== Homo sapiens ZNF519, Zinc finger protein 519 ==

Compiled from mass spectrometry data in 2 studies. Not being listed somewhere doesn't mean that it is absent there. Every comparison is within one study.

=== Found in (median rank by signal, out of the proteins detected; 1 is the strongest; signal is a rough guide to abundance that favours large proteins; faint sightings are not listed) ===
  BeWo b30 cells [#2600 of 4000 (1 study)]

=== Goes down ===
  human Ff-I01 iPSCs differentiated into hepatocyte-like cells in 2D culture | day 4 of differentiation vs day 0 iPSCs | 1.8-fold (n=2)
  human Ff-I01 iPSCs differentiated into hepatocyte-like cells in 2D culture | day 11 of differentiation vs day 0 iPSCs | 1.4-fold (n=3)
  human Ff-I01 iPSCs differentiated into hepatocyte-like cells in 2D culture | day 13 of differentiation vs day 0 iPSCs | 2.1-fold (n=3)
  human Ff-I01 iPSCs differentiated into hepatocyte-like cells in 2D culture | day 21 of differentiation vs day 0 iPSCs | 4.2-fold (n=3)